SAOUHSC_00337 (Cyclase family protein) in Staphylococcus aureus

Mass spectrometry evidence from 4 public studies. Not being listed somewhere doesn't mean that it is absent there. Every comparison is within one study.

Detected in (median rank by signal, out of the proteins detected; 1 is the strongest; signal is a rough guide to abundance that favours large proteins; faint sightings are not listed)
• cultured cells: rank 920 of 1400 (3 studies, 510 to 1100)

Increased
• ciprofloxacin-resistant vs ciprofloxacin-sensitive strain, both in TSB medium [ciprofloxacin-resistant Staphylococcus aureus (strain NCTC 8325 background) vs ciprofloxacin-sensitive Staphylococcus aureus (strain NCTC 8325 background)]: 2.7-fold (n=3)
• 3.13 µM I16 vs DMSO, exponential phase [Staphylococcus aureus NCTC 8325 cultures in exponential growth phase]: 1.8-fold (n=3)